# Liver sphingolipids in Ldlr-/- mice fed trans-fat versus cis-unsaturated high-fat diets

LDL receptor-deficient mice of both sexes were fed one of two 60% fat diets for 16 weeks. One diet used a partially hydrogenated vegetable shortening rich in trans monounsaturated fatty acids. The other used lard plus olive oil, rich in cis monounsaturated fatty acids. Liver sphingolipids were then measured by targeted LC-MS/MS to see how the dietary fat shapes them.

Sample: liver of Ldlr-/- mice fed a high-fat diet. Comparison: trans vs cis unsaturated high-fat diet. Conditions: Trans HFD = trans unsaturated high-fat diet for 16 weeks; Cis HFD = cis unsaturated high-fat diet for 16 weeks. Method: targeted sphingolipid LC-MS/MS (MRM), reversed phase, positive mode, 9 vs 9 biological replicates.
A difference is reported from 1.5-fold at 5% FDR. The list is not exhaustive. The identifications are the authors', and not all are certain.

Of 56 compounds tested, 11 were higher and 2 lower in “Trans HFD” than in “Cis HFD”.

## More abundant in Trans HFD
SM 34:3;O2 — 7.7-fold, 9/9 agree
SM 36:3;O2 — 6.2-fold, 9/9 agree
HexCer 18:1;O2/22:1 — 5.4-fold, 9/9 agree
SM 36:4;O2 — 4.2-fold, 9/9 agree
Cer 18:0;O/22:1 — 3.6-fold, 9/9 agree
SM 36:2;O2 — 3.6-fold, 9/9 agree
SM 38:2;O2 — 2.8-fold, 9/9 agree
SM 32:3;O2 — 2.6-fold, 9/9 agree
Cer 18:1;O2/22:1 — 2.3-fold, 9/9 agree
SM 32:2;O2 — 2-fold, 9/9 agree
SM 42:3;O2 — 1.7-fold, 9/9 agree

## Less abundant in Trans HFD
SM 36:1;O2 — 3.4-fold, 9/9 agree
LacCer 18:1;O2/18:0 — 2.1-fold, 9/9 agree

On the trans-fat diet, sphingomyelins with several double bonds (34:3, 36:3, 36:4) and species carrying a 22:1 chain were higher, while SM 36:1 was lower. The two diets differ in their overall fatty acid makeup, not only in cis versus trans geometry. The method reports total carbons and double bonds and does not resolve cis from trans isomers.